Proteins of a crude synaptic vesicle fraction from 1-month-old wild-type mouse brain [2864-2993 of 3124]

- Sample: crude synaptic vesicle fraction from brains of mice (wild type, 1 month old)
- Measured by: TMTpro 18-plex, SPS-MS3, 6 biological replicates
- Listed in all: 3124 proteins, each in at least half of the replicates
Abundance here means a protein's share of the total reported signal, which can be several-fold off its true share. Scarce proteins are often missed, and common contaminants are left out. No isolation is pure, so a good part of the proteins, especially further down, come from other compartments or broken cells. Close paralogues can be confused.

{"gene_name": "Abca2", "accession": "P41234", "name": "ATP-binding cassette sub-family A member 2", "amount (ppm)": 15, "found_in": "3/6", "usual_location": "endosome membrane and lysosome"}
{"gene_name": "Sec23b", "accession": "Q9D662", "name": "Protein transport protein Sec23B", "amount (ppm)": 15, "found_in": "3/6", "usual_location": "cytoplasmic vesicle and copii-coated vesicle membrane"}
{"gene_name": "Tbcb", "accession": "Q9D1E6", "name": "Tubulin-folding cofactor B", "amount (ppm)": 15, "found_in": "3/6", "usual_location": "cytoplasm and cytoskeleton"}
{"gene_name": "Mrpl44", "accession": "Q9CY73", "name": "Large ribosomal subunit protein mL44", "amount (ppm)": 15, "found_in": "3/6", "usual_location": "mitochondrion"}
{"gene_name": "Epha5", "accession": "Q60629", "name": "Ephrin type-A receptor 5", "amount (ppm)": 15, "found_in": "3/6", "usual_location": "cell membrane and cell projection"}
{"gene_name": "Slc12a4", "accession": "Q9JIS8", "name": "Solute carrier family 12 member 4", "amount (ppm)": 15, "found_in": "3/6", "usual_location": "cell membrane"}
{"gene_name": "Fez1", "accession": "Q8K0X8", "name": "Fasciculation and elongation protein zeta-1", "amount (ppm)": 15, "found_in": "3/6", "usual_location": "cytoplasm and cytoskeleton"}
{"gene_name": "Vps29", "accession": "Q9QZ88", "name": "Vacuolar protein sorting-associated protein 29", "amount (ppm)": 15, "found_in": "3/6", "usual_location": "cytoplasm and membrane"}
{"gene_name": "Sdc4", "accession": "O35988", "name": "Syndecan-4", "amount (ppm)": 15, "found_in": "3/6", "usual_location": "membrane and secreted"}
{"gene_name": "Akap10", "accession": "O88845", "name": "A-kinase anchor protein 10, mitochondrial", "amount (ppm)": 15, "found_in": "3/6", "usual_location": "mitochondrion and membrane"}
{"gene_name": "Gpr89", "accession": "Q8BS95", "name": "Golgi pH regulator", "amount (ppm)": 15, "found_in": "3/6", "usual_location": "Golgi"}
{"gene_name": "Prkg2", "accession": "Q61410", "name": "cGMP-dependent protein kinase 2", "amount (ppm)": 15, "found_in": "3/6", "usual_location": "apical cell membrane and cell membrane"}
{"gene_name": "Bag6", "accession": "Q9Z1R2", "name": "Large proline-rich protein BAG6", "amount (ppm)": 15, "found_in": "3/6", "usual_location": "cytoplasm and cytosol"}
{"gene_name": "Bnip3", "accession": "O55003", "name": "BCL2/adenovirus E1B 19 kDa protein-interacting protein 3", "amount (ppm)": 15, "found_in": "3/6", "usual_location": "mitochondrion"}
{"gene_name": "Atpaf1", "accession": "Q811I0", "name": "ATP synthase mitochondrial F1 complex assembly factor 1", "amount (ppm)": 15, "found_in": "3/6", "usual_location": "mitochondrion"}
{"gene_name": "Dctn3", "accession": "Q9Z0Y1", "name": "Dynactin subunit 3", "amount (ppm)": 15, "found_in": "3/6", "usual_location": "cytoplasm and cytoskeleton"}
{"gene_name": "Rbm3", "accession": "O89086", "name": "RNA-binding protein 3", "amount (ppm)": 15, "found_in": "3/6", "usual_location": "nucleus and cytoplasm"}
{"gene_name": "Acbd6", "accession": "Q9D061", "name": "Acyl-CoA-binding domain-containing protein 6", "amount (ppm)": 15, "found_in": "3/6", "usual_location": "cytoplasm and nucleus"}
{"gene_name": "Eef1e1", "accession": "Q9D1M4", "name": "Eukaryotic translation elongation factor 1 epsilon-1", "amount (ppm)": 15, "found_in": "3/6", "usual_location": "cytoplasm and nucleus"}
{"gene_name": "Trappc11", "accession": "B2RXC1", "name": "Trafficking protein particle complex subunit 11", "amount (ppm)": 15, "found_in": "3/6", "usual_location": "Golgi"}
{"gene_name": "Nova2", "accession": "A0A1W2P872", "name": "RNA-binding protein Nova-2", "amount (ppm)": 15, "found_in": "3/6", "usual_location": "nucleus"}
{"gene_name": "Strip2", "accession": "Q8C9H6", "name": "Striatin-interacting proteins 2", "amount (ppm)": 15, "found_in": "3/6", "usual_location": "cytoplasm"}
{"gene_name": "Hmgb1", "accession": "P63158", "name": "High mobility group protein B1", "amount (ppm)": 15, "found_in": "3/6", "usual_location": "nucleus and cytoplasm"}
{"gene_name": "Gid8", "accession": "Q9D7M1", "name": "Glucose-induced degradation protein 8 homolog", "amount (ppm)": 15, "found_in": "3/6", "usual_location": "cytoplasm and nucleus"}
{"gene_name": "Lmf1", "accession": "Q3U3R4", "name": "Lipase maturation factor 1", "amount (ppm)": 15, "found_in": "3/6", "usual_location": "endoplasmic reticulum"}
{"gene_name": "Tbc1d22a", "accession": "Q8R5A6", "name": "TBC1 domain family member 22A", "amount (ppm)": 15, "found_in": "3/6", "usual_location": ""}
{"gene_name": "Sgsm1", "accession": "Q8BPQ7", "name": "Small G protein signaling modulator 1", "amount (ppm)": 15, "found_in": "3/6", "usual_location": "Golgi and cytoplasm"}
{"gene_name": "Srp68", "accession": "Q8BMA6", "name": "Signal recognition particle subunit SRP68", "amount (ppm)": 15, "found_in": "3/6", "usual_location": "cytoplasm and nucleus"}
{"gene_name": "Adgrl2", "accession": "Q8JZZ7", "name": "Adhesion G protein-coupled receptor L2", "amount (ppm)": 15, "found_in": "3/6", "usual_location": "postsynaptic cell membrane"}
{"gene_name": "Atxn2l", "accession": "Q7TQH0", "name": "Ataxin-2-like protein", "amount (ppm)": 15, "found_in": "3/6", "usual_location": "membrane and cytoplasm"}
{"gene_name": "Tp53bp2", "accession": "Q8CG79", "name": "Apoptosis-stimulating of p53 protein 2", "amount (ppm)": 14, "found_in": "5/6", "usual_location": "cytoplasm and perinuclear region"}
{"gene_name": "Slc14a1", "accession": "Q8VHL0", "name": "Urea transporter 1", "amount (ppm)": 14, "found_in": "5/6", "usual_location": "cell membrane and basolateral cell membrane"}
{"gene_name": "Washc5", "accession": "Q8C2E7", "name": "WASH complex subunit 5", "amount (ppm)": 14, "found_in": "3/6", "usual_location": "cytoplasm and cytosol"}
{"gene_name": "Kars1", "accession": "Q99MN1", "name": "Lysine--tRNA ligase", "amount (ppm)": 14, "found_in": "3/6", "usual_location": "cytoplasm and cytosol"}
{"gene_name": "Cdk5rap3", "accession": "Q99LM2", "name": "CDK5 regulatory subunit-associated protein 3", "amount (ppm)": 14, "found_in": "3/6", "usual_location": "endoplasmic reticulum and cytoplasm"}
{"gene_name": "Plekha7", "accession": "Q3UIL6", "name": "Pleckstrin homology domain-containing family A member 7", "amount (ppm)": 14, "found_in": "3/6", "usual_location": "cell junction and adherens junction"}
{"gene_name": "Timm23", "accession": "Q9WTQ8", "name": "Mitochondrial import inner membrane translocase subunit Tim23", "amount (ppm)": 14, "found_in": "3/6", "usual_location": "mitochondrion"}
{"gene_name": "Mon1b", "accession": "Q8BMQ8", "name": "Vacuolar fusion protein MON1 homolog B", "amount (ppm)": 14, "found_in": "6/6", "usual_location": ""}
{"gene_name": "Elp2", "accession": "Q91WG4", "name": "Elongator complex protein 2", "amount (ppm)": 14, "found_in": "3/6", "usual_location": "cytoplasm and nucleus"}
{"gene_name": "Rabgef1", "accession": "Q9JM13", "name": "Rab5 GDP/GTP exchange factor", "amount (ppm)": 14, "found_in": "3/6", "usual_location": "cytoplasm and early endosome"}
{"gene_name": "Elfn1", "accession": "Q8C8T7", "name": "Protein ELFN1", "amount (ppm)": 14, "found_in": "3/6", "usual_location": "membrane and cell projection"}
{"gene_name": "Tmem63c", "accession": "Q8CBX0", "name": "Osmosensitive cation channel TMEM63C", "amount (ppm)": 14, "found_in": "3/6", "usual_location": "endoplasmic reticulum and cell membrane"}
{"gene_name": "G3bp1", "accession": "P97855", "name": "Ras GTPase-activating protein-binding protein 1", "amount (ppm)": 14, "found_in": "3/6", "usual_location": "cytoplasm and cytosol"}
{"gene_name": "Kyat3", "accession": "Q71RI9", "name": "Kynurenine--oxoglutarate transaminase 3", "amount (ppm)": 14, "found_in": "3/6", "usual_location": ""}
{"gene_name": "Acp1", "accession": "Q9D358", "name": "Low molecular weight phosphotyrosine protein phosphatase", "amount (ppm)": 14, "found_in": "3/6", "usual_location": "cytoplasm"}
{"gene_name": "Mrpl51", "accession": "Q9CPY1", "name": "Large ribosomal subunit protein mL51", "amount (ppm)": 14, "found_in": "3/6", "usual_location": "mitochondrion"}
{"gene_name": "Tbk1", "accession": "Q9WUN2", "name": "Serine/threonine-protein kinase TBK1", "amount (ppm)": 14, "found_in": "3/6", "usual_location": "cytoplasm"}
{"gene_name": "Aktip", "accession": "Q64362", "name": "AKT-interacting protein", "amount (ppm)": 14, "found_in": "3/6", "usual_location": "cytoplasm and cell membrane"}
{"gene_name": "Pigt", "accession": "Q8BXQ2", "name": "GPI-anchor transamidase component PIGT", "amount (ppm)": 14, "found_in": "3/6", "usual_location": "endoplasmic reticulum"}
{"gene_name": "Plxdc1", "accession": "Q91ZV7", "name": "Plexin domain-containing protein 1", "amount (ppm)": 14, "found_in": "3/6", "usual_location": "cell membrane and cell junction"}
{"gene_name": "Il6st", "accession": "Q00560", "name": "Interleukin-6 receptor subunit beta", "amount (ppm)": 14, "found_in": "3/6", "usual_location": "cell membrane"}
{"gene_name": "Cnpy3", "accession": "Q9DAU1", "name": "Protein canopy homolog 3", "amount (ppm)": 14, "found_in": "3/6", "usual_location": "endoplasmic reticulum"}
{"gene_name": "Gucy1a1", "accession": "Q9ERL9", "name": "Guanylate cyclase soluble subunit alpha-1", "amount (ppm)": 14, "found_in": "3/6", "usual_location": "cytoplasm"}
{"gene_name": "Arsa", "accession": "P50428", "name": "Arylsulfatase A", "amount (ppm)": 14, "found_in": "3/6", "usual_location": "endoplasmic reticulum and lysosome"}
{"gene_name": "Stmn3", "accession": "O70166", "name": "Stathmin-3", "amount (ppm)": 13, "found_in": "3/6", "usual_location": "Golgi and cell projection"}
{"gene_name": "Ttbk1", "accession": "Q6PCN3", "name": "Tau-tubulin kinase 1", "amount (ppm)": 13, "found_in": "3/6", "usual_location": "cytoplasm"}
{"gene_name": "Rtn4r", "accession": "Q99PI8", "name": "Reticulon-4 receptor", "amount (ppm)": 13, "found_in": "3/6", "usual_location": "cell membrane and membrane raft"}
{"gene_name": "Vars2", "accession": "Q3U2A8", "name": "Valine--tRNA ligase, mitochondrial", "amount (ppm)": 13, "found_in": "3/6", "usual_location": "mitochondrion"}
{"gene_name": "Rock1", "accession": "P70335", "name": "Rho-associated protein kinase 1", "amount (ppm)": 13, "found_in": "3/6", "usual_location": "cytoplasm and cytoskeleton"}
{"gene_name": "Map3k5", "accession": "O35099", "name": "Mitogen-activated protein kinase kinase kinase 5", "amount (ppm)": 13, "found_in": "3/6", "usual_location": "cytoplasm and endoplasmic reticulum"}
{"gene_name": "Sms", "accession": "P97355", "name": "Spermine synthase", "amount (ppm)": 13, "found_in": "3/6", "usual_location": ""}
{"gene_name": "Emb", "accession": "P21995", "name": "Embigin", "amount (ppm)": 13, "found_in": "3/6", "usual_location": "cell membrane and synapse"}
{"gene_name": "Pcsk2", "accession": "P21661", "name": "Neuroendocrine convertase 2", "amount (ppm)": 13, "found_in": "3/6", "usual_location": "cytoplasmic vesicle and secretory vesicle"}
{"gene_name": "Syt9", "accession": "Q9R0N9", "name": "Synaptotagmin-9", "amount (ppm)": 13, "found_in": "3/6", "usual_location": "cytoplasmic vesicle and secretory vesicle"}
{"gene_name": "Rbp1", "accession": "Q00915", "name": "Retinol-binding protein 1", "amount (ppm)": 13, "found_in": "3/6", "usual_location": "cytoplasm and lipid droplet"}
{"gene_name": "Igsf3", "accession": "Q6ZQA6", "name": "Immunoglobulin superfamily member 3", "amount (ppm)": 13, "found_in": "3/6", "usual_location": "membrane"}
{"gene_name": "Rps21", "accession": "Q9CQR2", "name": "Small ribosomal subunit protein eS21", "amount (ppm)": 13, "found_in": "3/6", "usual_location": "cytoplasm and cytosol"}
{"gene_name": "Abca7", "accession": "Q91V24", "name": "ATP-binding cassette sub-family A member 7", "amount (ppm)": 13, "found_in": "3/6", "usual_location": "cell membrane and Golgi"}
{"gene_name": "Penk", "accession": "P22005", "name": "Proenkephalin-A", "amount (ppm)": 13, "found_in": "3/6", "usual_location": "cytoplasmic vesicle and secretory vesicle"}
{"gene_name": "Abca3", "accession": "Q8R420", "name": "Phospholipid-transporting ATPase ABCA3", "amount (ppm)": 13, "found_in": "3/6", "usual_location": "endosome and multivesicular body membrane"}
{"gene_name": "Shisa7", "accession": "Q8C3Q5", "name": "Protein shisa-7", "amount (ppm)": 13, "found_in": "3/6", "usual_location": "postsynaptic density membrane"}
{"gene_name": "Miga2", "accession": "Q8BK03", "name": "Mitoguardin 2", "amount (ppm)": 13, "found_in": "3/6", "usual_location": "mitochondrion"}
{"gene_name": "Meak7", "accession": "Q8K0P3", "name": "MTOR-associated protein MEAK7", "amount (ppm)": 13, "found_in": "3/6", "usual_location": "membrane and cytoplasm"}
{"gene_name": "Ythdf1", "accession": "P59326", "name": "YTH domain-containing family protein 1", "amount (ppm)": 13, "found_in": "3/6", "usual_location": "cytoplasm and p-body"}
{"gene_name": "Garnl3", "accession": "Q3V0G7", "name": "GTPase-activating Rap/Ran-GAP domain-like protein 3", "amount (ppm)": 13, "found_in": "3/6", "usual_location": ""}
{"gene_name": "Rusf1", "accession": "Q91W34", "name": "RUS family member 1", "amount (ppm)": 13, "found_in": "3/6", "usual_location": "membrane"}
{"gene_name": "Decr2", "accession": "Q9WV68", "name": "Peroxisomal 2,4-dienoyl-CoA reductase [(3E)-enoyl-CoA-producing]", "amount (ppm)": 13, "found_in": "3/6", "usual_location": "peroxisome"}
{"gene_name": "Tgoln1", "accession": "Q62313", "name": "Trans-Golgi network integral membrane protein 1", "amount (ppm)": 13, "found_in": "3/6", "usual_location": "cell membrane and Golgi"}
{"gene_name": "Nell2", "accession": "Q61220", "name": "Protein kinase C-binding protein NELL2", "amount (ppm)": 13, "found_in": "3/6", "usual_location": "secreted"}
{"gene_name": "Ipcef1", "accession": "Q5DU31", "name": "Interactor protein for cytohesin exchange factors 1", "amount (ppm)": 13, "found_in": "3/6", "usual_location": "cytoplasm and cell membrane"}
{"gene_name": "Pex11b", "accession": "Q9Z210", "name": "Peroxisomal membrane protein 11B", "amount (ppm)": 13, "found_in": "3/6", "usual_location": "peroxisome"}
{"gene_name": "Psen1", "accession": "P49769", "name": "Presenilin-1", "amount (ppm)": 12, "found_in": "3/6", "usual_location": "endoplasmic reticulum and Golgi"}
{"gene_name": "Agap1", "accession": "Q8BXK8", "name": "Arf-GAP with GTPase, ANK repeat and PH domain-containing protein 1", "amount (ppm)": 12, "found_in": "3/6", "usual_location": "cytoplasm"}
{"gene_name": "Gatb", "accession": "Q99JT1", "name": "Glutamyl-tRNA(Gln) amidotransferase subunit B, mitochondrial", "amount (ppm)": 12, "found_in": "3/6", "usual_location": "mitochondrion"}
{"gene_name": "Arhgap21", "accession": "Q6DFV3", "name": "Rho GTPase-activating protein 21", "amount (ppm)": 12, "found_in": "3/6", "usual_location": "Golgi and cell junction"}
{"gene_name": "Dpy19l1", "accession": "A6X919", "name": "Protein C-mannosyl-transferase DPY19L1", "amount (ppm)": 12, "found_in": "3/6", "usual_location": "endoplasmic reticulum"}
{"gene_name": "Copg1", "accession": "Q9QZE5", "name": "Coatomer subunit gamma-1", "amount (ppm)": 12, "found_in": "3/6", "usual_location": "cytoplasm and cytosol"}
{"gene_name": "Acp2", "accession": "P24638", "name": "Lysosomal acid phosphatase", "amount (ppm)": 12, "found_in": "3/6", "usual_location": "lysosome"}
{"gene_name": "Mrpl10", "accession": "Q3TBW2", "name": "Large ribosomal subunit protein uL10m", "amount (ppm)": 12, "found_in": "3/6", "usual_location": "mitochondrion"}
{"gene_name": "Mon2", "accession": "Q80TL7", "name": "Protein MON2 homolog", "amount (ppm)": 12, "found_in": "3/6", "usual_location": "early endosome membrane"}
{"gene_name": "Ttc1", "accession": "Q91Z38", "name": "Tetratricopeptide repeat protein 1", "amount (ppm)": 12, "found_in": "3/6", "usual_location": ""}
{"gene_name": "Mfsd4a", "accession": "Q6PDC8", "name": "Major facilitator superfamily domain-containing protein 4A", "amount (ppm)": 12, "found_in": "3/6", "usual_location": "membrane"}
{"gene_name": "Chmp6", "accession": "P0C0A3", "name": "Charged multivesicular body protein 6", "amount (ppm)": 12, "found_in": "3/6", "usual_location": "endomembrane system and endosome membrane"}
{"gene_name": "Reep5", "accession": "Q60870", "name": "Receptor expression-enhancing protein 5", "amount (ppm)": 12, "found_in": "3/6", "usual_location": "endoplasmic reticulum and sarcoplasmic reticulum membrane"}
{"gene_name": "Snx18", "accession": "Q91ZR2", "name": "Sorting nexin-18", "amount (ppm)": 12, "found_in": "3/6", "usual_location": "endomembrane system and endosome membrane"}
{"gene_name": "Mesd", "accession": "Q9ERE7", "name": "LRP chaperone MESD", "amount (ppm)": 12, "found_in": "3/6", "usual_location": "endoplasmic reticulum"}
{"gene_name": "Acyp2", "accession": "P56375", "name": "Acylphosphatase-2", "amount (ppm)": 12, "found_in": "3/6", "usual_location": ""}
{"gene_name": "Mrps26", "accession": "Q80ZS3", "name": "Small ribosomal subunit protein mS26", "amount (ppm)": 12, "found_in": "3/6", "usual_location": "mitochondrion"}
{"gene_name": "Nif3l1", "accession": "Q9EQ80", "name": "NIF3-like protein 1", "amount (ppm)": 12, "found_in": "3/6", "usual_location": "cytoplasm and nucleus"}
{"gene_name": "Nol3", "accession": "Q9D1X0", "name": "Nucleolar protein 3", "amount (ppm)": 12, "found_in": "3/6", "usual_location": "cytoplasm and mitochondrion"}
{"gene_name": "Agfg2", "accession": "Q80WC7", "name": "Arf-GAP domain and FG repeat-containing protein 2", "amount (ppm)": 12, "found_in": "3/6", "usual_location": ""}
{"gene_name": "Opa3", "accession": "Q505D7", "name": "Optic atrophy 3 protein homolog", "amount (ppm)": 12, "found_in": "3/6", "usual_location": "mitochondrion"}
{"gene_name": "Degs1", "accession": "O09005", "name": "Sphingolipid delta(4)-desaturase DES1", "amount (ppm)": 12, "found_in": "3/6", "usual_location": "mitochondrion and endoplasmic reticulum"}
{"gene_name": "Mmab", "accession": "Q9D273", "name": "Corrinoid adenosyltransferase MMAB", "amount (ppm)": 12, "found_in": "3/6", "usual_location": "mitochondrion"}
{"gene_name": "Celf2", "accession": "Q9Z0H4", "name": "CUGBP Elav-like family member 2", "amount (ppm)": 12, "found_in": "3/6", "usual_location": "nucleus and cytoplasm"}
{"gene_name": "Mrpl39", "accession": "Q9JKF7", "name": "Large ribosomal subunit protein mL39", "amount (ppm)": 12, "found_in": "3/6", "usual_location": "mitochondrion"}
{"gene_name": "Ubac1", "accession": "Q8VDI7", "name": "Ubiquitin-associated domain-containing protein 1", "amount (ppm)": 12, "found_in": "3/6", "usual_location": "cytoplasm"}
{"gene_name": "Phyh", "accession": "O35386", "name": "Phytanoyl-CoA dioxygenase, peroxisomal", "amount (ppm)": 12, "found_in": "3/6", "usual_location": "peroxisome"}
{"gene_name": "Stam2", "accession": "O88811", "name": "Signal transducing adapter molecule 2", "amount (ppm)": 12, "found_in": "3/6", "usual_location": "cytoplasm and early endosome membrane"}
{"gene_name": "C1ql3", "accession": "Q9ESN4", "name": "Complement C1q-like protein 3", "amount (ppm)": 12, "found_in": "3/6", "usual_location": "secreted"}
{"gene_name": "Usp47", "accession": "Q8BY87", "name": "Ubiquitin carboxyl-terminal hydrolase 47", "amount (ppm)": 11, "found_in": "3/6", "usual_location": "cytoplasm"}
{"gene_name": "Arpin", "accession": "Q9D0A3", "name": "Arpin", "amount (ppm)": 11, "found_in": "3/6", "usual_location": "cell projection and lamellipodium"}
{"gene_name": "Tmem106b", "accession": "Q80X71", "name": "Transmembrane protein 106B", "amount (ppm)": 11, "found_in": "3/6", "usual_location": "late endosome membrane and lysosome"}
{"gene_name": "Erlec1", "accession": "Q8VEH8", "name": "Endoplasmic reticulum lectin 1", "amount (ppm)": 11, "found_in": "3/6", "usual_location": "endoplasmic reticulum"}
{"gene_name": "Flrt2", "accession": "Q8BLU0", "name": "Leucine-rich repeat transmembrane protein FLRT2", "amount (ppm)": 11, "found_in": "3/6", "usual_location": "cell membrane and endoplasmic reticulum"}
{"gene_name": "Trnt1", "accession": "Q8K1J6", "name": "CCA tRNA nucleotidyltransferase 1, mitochondrial", "amount (ppm)": 11, "found_in": "3/6", "usual_location": "mitochondrion and cytoplasm"}
{"gene_name": "Sec13", "accession": "Q9D1M0", "name": "Protein SEC13 homolog", "amount (ppm)": 11, "found_in": "3/6", "usual_location": "cytoplasmic vesicle and copii-coated vesicle membrane"}
{"gene_name": "Gm2a", "accession": "Q60648", "name": "Ganglioside GM2 activator", "amount (ppm)": 11, "found_in": "3/6", "usual_location": "lysosome"}
{"gene_name": "Mon1a", "accession": "Q6PDG8", "name": "Vacuolar fusion protein MON1 homolog A", "amount (ppm)": 11, "found_in": "3/6", "usual_location": ""}
{"gene_name": "Slc39a7", "accession": "Q31125", "name": "Zinc transporter SLC39A7", "amount (ppm)": 11, "found_in": "3/6", "usual_location": "endoplasmic reticulum and Golgi"}
{"gene_name": "Slc7a3", "accession": "P70423", "name": "Cationic amino acid transporter 3", "amount (ppm)": 11, "found_in": "3/6", "usual_location": "cell membrane"}
{"gene_name": "Ppox", "accession": "P51175", "name": "Protoporphyrinogen oxidase", "amount (ppm)": 11, "found_in": "3/6", "usual_location": "mitochondrion"}
{"gene_name": "Ap1s2", "accession": "Q9DB50", "name": "AP-1 complex subunit sigma-2", "amount (ppm)": 11, "found_in": "3/6", "usual_location": "Golgi and cytoplasmic vesicle membrane"}
{"gene_name": "Fhit", "accession": "O89106", "name": "Bis(5'-adenosyl)-triphosphatase", "amount (ppm)": 11, "found_in": "3/6", "usual_location": "cytoplasm and nucleus"}
{"gene_name": "Spata2", "accession": "Q8K004", "name": "Spermatogenesis-associated protein 2", "amount (ppm)": 11, "found_in": "3/6", "usual_location": "cytoplasm and nucleus"}
{"gene_name": "Exoc6", "accession": "Q8R313", "name": "Exocyst complex component 6", "amount (ppm)": 11, "found_in": "3/6", "usual_location": "cytoplasm and perinuclear region"}
{"gene_name": "Mtap", "accession": "Q9CQ65", "name": "S-methyl-5'-thioadenosine phosphorylase", "amount (ppm)": 11, "found_in": "3/6", "usual_location": "cytoplasm and nucleus"}
{"gene_name": "Msra", "accession": "Q9D6Y7", "name": "Mitochondrial peptide methionine sulfoxide reductase", "amount (ppm)": 11, "found_in": "3/6", "usual_location": "mitochondrion and cytoplasm"}
{"gene_name": "Rgs19", "accession": "Q9CX84", "name": "Regulator of G-protein signaling 19", "amount (ppm)": 11, "found_in": "3/6", "usual_location": "membrane"}
{"gene_name": "Trmu", "accession": "Q9DAT5", "name": "Mitochondrial tRNA-specific 2-thiouridylase 1", "amount (ppm)": 11, "found_in": "3/6", "usual_location": "mitochondrion"}